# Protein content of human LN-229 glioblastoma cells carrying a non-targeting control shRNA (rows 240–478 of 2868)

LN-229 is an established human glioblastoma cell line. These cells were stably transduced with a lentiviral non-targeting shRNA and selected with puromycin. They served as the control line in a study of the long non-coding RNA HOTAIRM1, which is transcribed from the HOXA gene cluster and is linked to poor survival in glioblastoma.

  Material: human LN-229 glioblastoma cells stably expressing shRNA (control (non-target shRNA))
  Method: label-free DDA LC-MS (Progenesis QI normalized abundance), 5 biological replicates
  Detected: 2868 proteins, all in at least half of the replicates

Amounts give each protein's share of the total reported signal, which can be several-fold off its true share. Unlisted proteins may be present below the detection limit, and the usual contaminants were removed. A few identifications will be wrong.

{"gene name": "YARS1", "description": "Tyrosine--tRNA ligase, cytoplasmic", "amount (%)": 0.074}
{"gene name": "EIF3L", "description": "Eukaryotic translation initiation factor 3 subunit L", "amount (%)": 0.074}
{"gene name": "RPS6", "description": "Small ribosomal subunit protein eS6", "amount (%)": 0.074}
{"gene name": "RPL10A", "description": "Large ribosomal subunit protein uL1", "amount (%)": 0.073}
{"gene name": "ITGB1", "description": "Integrin beta-1", "amount (%)": 0.073}
{"gene name": "PSMA1", "description": "Proteasome subunit alpha type-1", "amount (%)": 0.072}
{"gene name": "RPS19", "description": "Small ribosomal subunit protein eS19", "amount (%)": 0.072}
{"gene name": "RPL15", "description": "Large ribosomal subunit protein eL15", "amount (%)": 0.072}
{"gene name": "RAB11B", "description": "Ras-related protein Rab-11B", "amount (%)": 0.072}
{"gene name": "RRBP1", "description": "Ribosome-binding protein 1", "amount (%)": 0.072}
{"gene name": "DDOST", "description": "Dolichyl-diphosphooligosaccharide--protein glycosyltransferase 48 kDa subunit", "amount (%)": 0.072}
{"gene name": "NUMA1", "description": "Nuclear mitotic apparatus protein 1", "amount (%)": 0.071}
{"gene name": "EIF2S3", "description": "Eukaryotic translation initiation factor 2 subunit 3", "amount (%)": 0.071}
{"gene name": "PSMB1", "description": "Proteasome subunit beta type-1", "amount (%)": 0.071}
{"gene name": "RPL18A", "description": "Large ribosomal subunit protein eL20", "amount (%)": 0.07}
{"gene name": "PSMD1", "description": "26S proteasome non-ATPase regulatory subunit 1", "amount (%)": 0.07}
{"gene name": "HNRNPF", "description": "Heterogeneous nuclear ribonucleoprotein F", "amount (%)": 0.07}
{"gene name": "PSMA6", "description": "Proteasome subunit alpha type-6", "amount (%)": 0.07}
{"gene name": "NUDC", "description": "Nuclear migration protein nudC", "amount (%)": 0.069}
{"gene name": "SSRP1", "description": "FACT complex subunit SSRP1", "amount (%)": 0.069}
{"gene name": "HADHA", "description": "Trifunctional enzyme subunit alpha, mitochondrial", "amount (%)": 0.069}
{"gene name": "SEPTIN9", "description": "Septin-9", "amount (%)": 0.069}
{"gene name": "SF3A1", "description": "Splicing factor 3A subunit 1", "amount (%)": 0.068}
{"gene name": "GOT2", "description": "Aspartate aminotransferase, mitochondrial", "amount (%)": 0.068}
{"gene name": "RPN2", "description": "Dolichyl-diphosphooligosaccharide--protein glycosyltransferase subunit 2", "amount (%)": 0.068}
{"gene name": "QARS1", "description": "Glutamine--tRNA ligase", "amount (%)": 0.068}
{"gene name": "CS", "description": "Citrate synthase, mitochondrial", "amount (%)": 0.068}
{"gene name": "ASNS", "description": "Asparagine synthetase [glutamine-hydrolyzing]", "amount (%)": 0.067}
{"gene name": "RPL30", "description": "Large ribosomal subunit protein eL30", "amount (%)": 0.067}
{"gene name": "KPNA2", "description": "Importin subunit alpha-1", "amount (%)": 0.067}
{"gene name": "RPS7", "description": "Small ribosomal subunit protein eS7", "amount (%)": 0.067}
{"gene name": "ALDOC", "description": "Fructose-bisphosphate aldolase C", "amount (%)": 0.066}
{"gene name": "HLA-DRB1", "description": "HLA class II histocompatibility antigen, DRB1 beta chain", "amount (%)": 0.066}
{"gene name": "SF3B1", "description": "Splicing factor 3B subunit 1", "amount (%)": 0.065}
{"gene name": "RPS18", "description": "Small ribosomal subunit protein uS13", "amount (%)": 0.065}
{"gene name": "RUVBL1", "description": "RuvB-like 1", "amount (%)": 0.065}
{"gene name": "SSB", "description": "Lupus La protein", "amount (%)": 0.065}
{"gene name": "DDX17", "description": "Probable ATP-dependent RNA helicase DDX17", "amount (%)": 0.065}
{"gene name": "PARK7", "description": "Parkinson disease protein 7", "amount (%)": 0.064}
{"gene name": "PCBP2", "description": "Poly(rC)-binding protein 2", "amount (%)": 0.064}
{"gene name": "CAD", "description": "Multifunctional protein CAD", "amount (%)": 0.064}
{"gene name": "RARS1", "description": "Arginine--tRNA ligase, cytoplasmic", "amount (%)": 0.064}
{"gene name": "RTN4", "description": "Reticulon-4", "amount (%)": 0.064}
{"gene name": "RNH1", "description": "Ribonuclease inhibitor", "amount (%)": 0.063}
{"gene name": "SF3B2", "description": "Splicing factor 3B subunit 2", "amount (%)": 0.063}
{"gene name": "PSMD13", "description": "26S proteasome non-ATPase regulatory subunit 13", "amount (%)": 0.062}
{"gene name": "SUPT16H", "description": "FACT complex subunit SPT16", "amount (%)": 0.062}
{"gene name": "PPA1", "description": "Inorganic pyrophosphatase", "amount (%)": 0.062}
{"gene name": "DDX46", "description": "Probable ATP-dependent RNA helicase DDX46", "amount (%)": 0.062}
{"gene name": "HARS1/HARS2", "description": "Histidine--tRNA ligase, cytoplasmic", "amount (%)": 0.062}
{"gene name": "RPS5", "description": "Small ribosomal subunit protein uS7", "amount (%)": 0.061}
{"gene name": "RPL11", "description": "Large ribosomal subunit protein uL5", "amount (%)": 0.061}
{"gene name": "ST13/ST13P4", "description": "Hsc70-interacting protein", "amount (%)": 0.061}
{"gene name": "HDLBP", "description": "Vigilin", "amount (%)": 0.06}
{"gene name": "TXNDC5", "description": "Thioredoxin domain-containing protein 5", "amount (%)": 0.059}
{"gene name": "CSDE1", "description": "Cold shock domain-containing protein E1", "amount (%)": 0.059}
{"gene name": "S100A10", "description": "Protein S100-A10", "amount (%)": 0.059}
{"gene name": "AARS1", "description": "Alanine--tRNA ligase, cytoplasmic", "amount (%)": 0.059}
{"gene name": "HDGF", "description": "Hepatoma-derived growth factor", "amount (%)": 0.059}
{"gene name": "PRMT1", "description": "Protein arginine N-methyltransferase 1", "amount (%)": 0.059}
{"gene name": "CD109", "description": "CD109 antigen", "amount (%)": 0.059}
{"gene name": "SNRPD2", "description": "Small nuclear ribonucleoprotein Sm D2", "amount (%)": 0.058}
{"gene name": "CAPZB", "description": "F-actin-capping protein subunit beta", "amount (%)": 0.058}
{"gene name": "FUBP1", "description": "Far upstream element-binding protein 1", "amount (%)": 0.057}
{"gene name": "EIF4A3", "description": "Eukaryotic initiation factor 4A-III", "amount (%)": 0.057}
{"gene name": "GART", "description": "Trifunctional purine biosynthetic protein adenosine-3", "amount (%)": 0.057}
{"gene name": "RUVBL2", "description": "RuvB-like 2", "amount (%)": 0.057}
{"gene name": "CBX3", "description": "Chromobox protein homolog 3", "amount (%)": 0.057}
{"gene name": "RPS17", "description": "Small ribosomal subunit protein eS17", "amount (%)": 0.057}
{"gene name": "MAT2A", "description": "S-adenosylmethionine synthase isoform type-2", "amount (%)": 0.057}
{"gene name": "TUBA1C", "description": "Tubulin alpha-1C chain", "amount (%)": 0.057}
{"gene name": "RPL9", "description": "Large ribosomal subunit protein uL6", "amount (%)": 0.057}
{"gene name": "RPL13A", "description": "Large ribosomal subunit protein uL13", "amount (%)": 0.057}
{"gene name": "EIF3E", "description": "Eukaryotic translation initiation factor 3 subunit E", "amount (%)": 0.057}
{"gene name": "CAPN2", "description": "Calpain-2 catalytic subunit", "amount (%)": 0.056}
{"gene name": "TPR", "description": "Nucleoprotein TPR", "amount (%)": 0.056}
{"gene name": "TNPO1", "description": "Transportin-1", "amount (%)": 0.056}
{"gene name": "PSAT1", "description": "Phosphoserine aminotransferase", "amount (%)": 0.056}
{"gene name": "ACSL3", "description": "Fatty acid CoA ligase Acsl3", "amount (%)": 0.056}
{"gene name": "HNRNPDL", "description": "Heterogeneous nuclear ribonucleoprotein D-like", "amount (%)": 0.056}
{"gene name": "PPP2R1A", "description": "Serine/threonine-protein phosphatase 2A 65 kDa regulatory subunit A alpha isoform", "amount (%)": 0.055}
{"gene name": "STRAP", "description": "Serine-threonine kinase receptor-associated protein", "amount (%)": 0.055}
{"gene name": "IARS1", "description": "Isoleucine--tRNA ligase, cytoplasmic", "amount (%)": 0.055}
{"gene name": "HMGB1", "description": "High mobility group protein B1", "amount (%)": 0.055}
{"gene name": "RPS9", "description": "Small ribosomal subunit protein uS4", "amount (%)": 0.055}
{"gene name": "MDH1", "description": "Malate dehydrogenase, cytoplasmic", "amount (%)": 0.054}
{"gene name": "HNRNPUL2", "description": "Heterogeneous nuclear ribonucleoprotein U-like protein 2", "amount (%)": 0.054}
{"gene name": "NRDC", "description": "Nardilysin", "amount (%)": 0.054}
{"gene name": "PSMD11", "description": "26S proteasome non-ATPase regulatory subunit 11", "amount (%)": 0.054}
{"gene name": "RPS10", "description": "Small ribosomal subunit protein eS10", "amount (%)": 0.054}
{"gene name": "CSPG4", "description": "Chondroitin sulfate proteoglycan 4", "amount (%)": 0.054}
{"gene name": "UBE2N", "description": "Ubiquitin-conjugating enzyme E2 N", "amount (%)": 0.054}
{"gene name": "RCC2", "description": "Protein RCC2", "amount (%)": 0.053}
{"gene name": "PSMD6", "description": "26S proteasome non-ATPase regulatory subunit 6", "amount (%)": 0.053}
{"gene name": "RPL23A", "description": "Large ribosomal subunit protein uL23", "amount (%)": 0.053}
{"gene name": "IMMT", "description": "MICOS complex subunit MIC60", "amount (%)": 0.053}
{"gene name": "PCBP1", "description": "Poly(rC)-binding protein 1", "amount (%)": 0.053}
{"gene name": "TARS1", "description": "Threonine--tRNA ligase 1, cytoplasmic", "amount (%)": 0.052}
{"gene name": "PSMC3", "description": "26S proteasome regulatory subunit 6A", "amount (%)": 0.052}
{"gene name": "SLC25A5", "description": "ADP/ATP translocase 2", "amount (%)": 0.052}
{"gene name": "EIF3C", "description": "Eukaryotic translation initiation factor 3 subunit C", "amount (%)": 0.052}
{"gene name": "VARS1", "description": "Valine--tRNA ligase", "amount (%)": 0.052}
{"gene name": "HLA-A/HLA-C", "description": "HLA class I histocompatibility antigen, A alpha chain", "amount (%)": 0.051}
{"gene name": "PSMC6", "description": "26S proteasome regulatory subunit 10B", "amount (%)": 0.051}
{"gene name": "EIF3I", "description": "Eukaryotic translation initiation factor 3 subunit I", "amount (%)": 0.051}
{"gene name": "COPB1", "description": "Coatomer subunit beta", "amount (%)": 0.05}
{"gene name": "EIF4G1", "description": "Eukaryotic translation initiation factor 4 gamma 1", "amount (%)": 0.05}
{"gene name": "CD44", "description": "CD44 antigen", "amount (%)": 0.049}
{"gene name": "SF3A3", "description": "Splicing factor 3A subunit 3", "amount (%)": 0.049}
{"gene name": "DUT", "description": "Deoxyuridine 5'-triphosphate nucleotidohydrolase, mitochondrial", "amount (%)": 0.049}
{"gene name": "PSMC4", "description": "26S proteasome regulatory subunit 6B", "amount (%)": 0.049}
{"gene name": "MCM5", "description": "DNA replication licensing factor MCM5", "amount (%)": 0.049}
{"gene name": "BZW1", "description": "eIF5-mimic protein 2", "amount (%)": 0.049}
{"gene name": "NAP1L1", "description": "Nucleosome assembly protein 1-like 1", "amount (%)": 0.049}
{"gene name": "HNRNPH3", "description": "Heterogeneous nuclear ribonucleoprotein H3", "amount (%)": 0.049}
{"gene name": "MAP4", "description": "Microtubule-associated protein 4", "amount (%)": 0.049}
{"gene name": "SNRPB", "description": "Small nuclear ribonucleoprotein-associated proteins B and B'", "amount (%)": 0.049}
{"gene name": "ACTR3", "description": "Actin-related protein 3", "amount (%)": 0.049}
{"gene name": "RPL23", "description": "Large ribosomal subunit protein uL14", "amount (%)": 0.048}
{"gene name": "LRRC59", "description": "Leucine-rich repeat-containing protein 59", "amount (%)": 0.048}
{"gene name": "ABCE1", "description": "ATP-binding cassette sub-family E member 1", "amount (%)": 0.048}
{"gene name": "PDCD6IP", "description": "Programmed cell death 6-interacting protein", "amount (%)": 0.048}
{"gene name": "PSMD3", "description": "26S proteasome non-ATPase regulatory subunit 3", "amount (%)": 0.047}
{"gene name": "ETF1", "description": "Eukaryotic peptide chain release factor subunit 1", "amount (%)": 0.047}
{"gene name": "TXN", "description": "Thioredoxin", "amount (%)": 0.047}
{"gene name": "HADHB", "description": "Trifunctional enzyme subunit beta, mitochondrial", "amount (%)": 0.047}
{"gene name": "ARPC4", "description": "Actin-related protein 2/3 complex subunit 4", "amount (%)": 0.047}
{"gene name": "PUF60", "description": "Poly(U)-binding-splicing factor PUF60", "amount (%)": 0.047}
{"gene name": "RPL17", "description": "Large ribosomal subunit protein uL22", "amount (%)": 0.046}
{"gene name": "AKR1B1", "description": "Aldo-keto reductase family 1 member B1", "amount (%)": 0.046}
{"gene name": "MAP1B", "description": "Microtubule-associated protein 1B", "amount (%)": 0.046}
{"gene name": "MYL12A", "description": "Myosin regulatory light chain 12A", "amount (%)": 0.046}
{"gene name": "MACROH2A1", "description": "Core histone macro-H2A.1", "amount (%)": 0.046}
{"gene name": "PARP1", "description": "Poly [ADP-ribose] polymerase 1", "amount (%)": 0.046}
{"gene name": "UGGT1/UGGT2", "description": "UDP-glucose:glycoprotein glucosyltransferase 1", "amount (%)": 0.045}
{"gene name": "HM13", "description": "Signal peptide peptidase", "amount (%)": 0.045}
{"gene name": "CSRP1", "description": "Cysteine and glycine-rich protein 1", "amount (%)": 0.045}
{"gene name": "MSH6", "description": "DNA mismatch repair protein Msh6", "amount (%)": 0.045}
{"gene name": "MAPRE1", "description": "Microtubule-associated protein RP/EB family member 1", "amount (%)": 0.045}
{"gene name": "CTPS1", "description": "CTP synthase 1", "amount (%)": 0.045}
{"gene name": "FARSB", "description": "Phenylalanine--tRNA ligase beta subunit", "amount (%)": 0.045}
{"gene name": "ACLY", "description": "ATP-citrate synthase", "amount (%)": 0.045}
{"gene name": "YWHAG", "description": "14-3-3 protein gamma", "amount (%)": 0.044}
{"gene name": "SRSF3", "description": "Serine/arginine-rich splicing factor 3", "amount (%)": 0.044}
{"gene name": "TXNRD1", "description": "Thioredoxin reductase 1, cytoplasmic", "amount (%)": 0.044}
{"gene name": "PSMC5", "description": "26S proteasome regulatory subunit 8", "amount (%)": 0.044}
{"gene name": "ACTR2", "description": "Actin-related protein 2", "amount (%)": 0.044}
{"gene name": "PSMC1", "description": "26S proteasome regulatory subunit 4", "amount (%)": 0.044}
{"gene name": "U2AF2", "description": "Splicing factor U2AF 65 kDa subunit", "amount (%)": 0.044}
{"gene name": "DIABLO", "description": "Diablo IAP-binding mitochondrial protein", "amount (%)": 0.043}
{"gene name": "GCN1", "description": "Stalled ribosome sensor GCN1", "amount (%)": 0.043}
{"gene name": "CAPZA1", "description": "F-actin-capping protein subunit alpha-1", "amount (%)": 0.043}
{"gene name": "FUS", "description": "RNA-binding protein FUS", "amount (%)": 0.043}
{"gene name": "MYL6", "description": "Myosin light polypeptide 6", "amount (%)": 0.042}
{"gene name": "GARS1", "description": "Glycine--tRNA ligase", "amount (%)": 0.042}
{"gene name": "TOMM34", "description": "Mitochondrial import receptor subunit TOM34", "amount (%)": 0.042}
{"gene name": "VDAC3", "description": "Non-selective voltage-gated ion channel VDAC3", "amount (%)": 0.042}
{"gene name": "SOD2", "description": "Superoxide dismutase [Mn], mitochondrial", "amount (%)": 0.042}
{"gene name": "OLA1", "description": "Obg-like ATPase 1", "amount (%)": 0.042}
{"gene name": "UBE2V2/UBE2V1", "description": "Ubiquitin-conjugating enzyme E2 variant 2", "amount (%)": 0.042}
{"gene name": "ESYT1", "description": "Extended synaptotagmin-1", "amount (%)": 0.041}
{"gene name": "ARPC2", "description": "Actin-related protein 2/3 complex subunit 2", "amount (%)": 0.041}
{"gene name": "DSTN", "description": "Destrin", "amount (%)": 0.041}
{"gene name": "SERPINB5", "description": "Serpin B5", "amount (%)": 0.041}
{"gene name": "EIF2S2", "description": "Eukaryotic translation initiation factor 2 subunit 2", "amount (%)": 0.041}
{"gene name": "KHDRBS1", "description": "KH domain-containing, RNA-binding, signal transduction-associated protein 1", "amount (%)": 0.041}
{"gene name": "TRAP1", "description": "Heat shock protein 75 kDa, mitochondrial", "amount (%)": 0.041}
{"gene name": "UBE2L3", "description": "Ubiquitin-conjugating enzyme E2 L3", "amount (%)": 0.041}
{"gene name": "RCC1", "description": "Regulator of chromosome condensation", "amount (%)": 0.04}
{"gene name": "MYO1C", "description": "Unconventional myosin-Ic", "amount (%)": 0.04}
{"gene name": "RPL35A", "description": "Large ribosomal subunit protein eL33", "amount (%)": 0.04}
{"gene name": "UCHL5", "description": "Ubiquitin carboxyl-terminal hydrolase isozyme L5", "amount (%)": 0.04}
{"gene name": "CTNNA1", "description": "Catenin alpha-1", "amount (%)": 0.04}
{"gene name": "LARS1", "description": "Leucine--tRNA ligase, cytoplasmic", "amount (%)": 0.04}
{"gene name": "RTCB", "description": "RNA-splicing ligase RtcB homolog", "amount (%)": 0.039}
{"gene name": "SEC61A1", "description": "Protein transport protein Sec61 subunit alpha isoform 1", "amount (%)": 0.039}
{"gene name": "RPS25", "description": "Small ribosomal subunit protein eS25", "amount (%)": 0.039}
{"gene name": "TXNL1", "description": "Thioredoxin-like protein 1", "amount (%)": 0.039}
{"gene name": "EIF3F", "description": "Eukaryotic translation initiation factor 3 subunit F", "amount (%)": 0.039}
{"gene name": "LMAN2", "description": "Vesicular integral-membrane protein VIP36", "amount (%)": 0.039}
{"gene name": "EIF4G2", "description": "Eukaryotic translation initiation factor 4 gamma 2", "amount (%)": 0.039}
{"gene name": "LMNB2", "description": "Lamin-B2", "amount (%)": 0.039}
{"gene name": "PSME3", "description": "Proteasome activator complex subunit 3", "amount (%)": 0.039}
{"gene name": "RPS27", "description": "Small ribosomal subunit protein eS27", "amount (%)": 0.038}
{"gene name": "RECQL", "description": "ATP-dependent DNA helicase Q1", "amount (%)": 0.038}
{"gene name": "SSBP1", "description": "Single-stranded DNA-binding protein, mitochondrial", "amount (%)": 0.038}
{"gene name": "PRDX2", "description": "Peroxiredoxin-2", "amount (%)": 0.038}
{"gene name": "RAC1", "description": "Ras-related C3 botulinum toxin substrate 1", "amount (%)": 0.038}
{"gene name": "SLC25A3", "description": "Solute carrier family 25 member 3", "amount (%)": 0.038}
{"gene name": "PABPC4", "description": "Polyadenylate-binding protein 4", "amount (%)": 0.038}
{"gene name": "NPEPPS", "description": "Puromycin-sensitive aminopeptidase", "amount (%)": 0.038}
{"gene name": "PSMB5", "description": "Proteasome subunit beta type-5", "amount (%)": 0.038}
{"gene name": "EIF3D", "description": "Eukaryotic translation initiation factor 3 subunit D", "amount (%)": 0.038}
{"gene name": "PTGES3", "description": "Prostaglandin E synthase 3", "amount (%)": 0.037}
{"gene name": "UQCRC1", "description": "Cytochrome b-c1 complex subunit 1, mitochondrial", "amount (%)": 0.037}
{"gene name": "RALY", "description": "RNA-binding protein Raly", "amount (%)": 0.037}
{"gene name": "HK1", "description": "Hexokinase-1", "amount (%)": 0.037}
{"gene name": "CAPRIN1", "description": "Caprin-1", "amount (%)": 0.037}
{"gene name": "GSN", "description": "Gelsolin", "amount (%)": 0.036}
{"gene name": "CALU", "description": "Calumenin", "amount (%)": 0.036}
{"gene name": "HSD17B4", "description": "Peroxisomal multifunctional enzyme type 2", "amount (%)": 0.036}
{"gene name": "SET", "description": "Protein SET", "amount (%)": 0.036}
{"gene name": "ETFA", "description": "Electron transfer flavoprotein subunit alpha, mitochondrial", "amount (%)": 0.036}
{"gene name": "RBBP4", "description": "Histone-binding protein RBBP4", "amount (%)": 0.036}
{"gene name": "UQCRC2", "description": "Cytochrome b-c1 complex subunit 2, mitochondrial", "amount (%)": 0.036}
{"gene name": "TUBB3", "description": "Tubulin beta-3 chain", "amount (%)": 0.036}
{"gene name": "RPL8", "description": "Large ribosomal subunit protein uL2", "amount (%)": 0.036}
{"gene name": "NCBP1", "description": "Nuclear cap-binding protein subunit 1", "amount (%)": 0.036}
{"gene name": "UPF1", "description": "Regulator of nonsense transcripts 1", "amount (%)": 0.036}
{"gene name": "NASP", "description": "Nuclear autoantigenic sperm protein", "amount (%)": 0.036}
{"gene name": "PSMA4", "description": "Proteasome subunit alpha type-4", "amount (%)": 0.036}
{"gene name": "MYDGF", "description": "Myeloid-derived growth factor", "amount (%)": 0.035}
{"gene name": "ACADVL", "description": "Very long-chain specific acyl-CoA dehydrogenase, mitochondrial", "amount (%)": 0.035}
{"gene name": "SEPTIN2", "description": "Septin-2", "amount (%)": 0.035}
{"gene name": "PSMD12", "description": "26S proteasome non-ATPase regulatory subunit 12", "amount (%)": 0.035}
{"gene name": "RPL26", "description": "Large ribosomal subunit protein uL24", "amount (%)": 0.035}
{"gene name": "MTHFD2", "description": "Bifunctional methylenetetrahydrofolate dehydrogenase/cyclohydrolase, mitochondrial", "amount (%)": 0.035}
{"gene name": "CPNE1", "description": "Copine-1", "amount (%)": 0.035}
{"gene name": "H3C1", "description": "Histone H3.1", "amount (%)": 0.035}
{"gene name": "CNN3", "description": "Calponin-3", "amount (%)": 0.035}
{"gene name": "NACA/NACA4P", "description": "Nascent polypeptide-associated complex subunit alpha", "amount (%)": 0.035}
{"gene name": "RANGAP1", "description": "Ran GTPase-activating protein 1", "amount (%)": 0.035}
{"gene name": "ADH5", "description": "Alcohol dehydrogenase class-3", "amount (%)": 0.035}
{"gene name": "ADAR", "description": "Double-stranded RNA-specific adenosine deaminase", "amount (%)": 0.035}
{"gene name": "DNAJA1", "description": "DnaJ homolog subfamily A member 1", "amount (%)": 0.035}
{"gene name": "COPB2", "description": "Coatomer subunit beta'", "amount (%)": 0.035}
{"gene name": "PSME1", "description": "Proteasome activator complex subunit 1", "amount (%)": 0.035}
{"gene name": "RBM14", "description": "RNA-binding protein 14", "amount (%)": 0.035}
{"gene name": "EIF5", "description": "Eukaryotic translation initiation factor 5", "amount (%)": 0.034}
{"gene name": "PPM1G", "description": "Protein phosphatase 1G", "amount (%)": 0.034}
{"gene name": "APEX1", "description": "DNA repair nuclease/redox regulator APEX1", "amount (%)": 0.034}
{"gene name": "SAP30BP", "description": "SAP30-binding protein", "amount (%)": 0.034}
{"gene name": "XRN2", "description": "5'-3' exoribonuclease 2", "amount (%)": 0.034}
{"gene name": "PSMA5", "description": "Proteasome subunit alpha type-5", "amount (%)": 0.034}
{"gene name": "LAP3", "description": "Cytosol aminopeptidase", "amount (%)": 0.034}
{"gene name": "CYB5R3", "description": "NADH-cytochrome b5 reductase 3", "amount (%)": 0.034}
{"gene name": "YBX1", "description": "Y-box-binding protein 1", "amount (%)": 0.034}
{"gene name": "RPS23", "description": "Small ribosomal subunit protein uS12", "amount (%)": 0.034}
{"gene name": "CORO1C", "description": "Coronin-1C", "amount (%)": 0.034}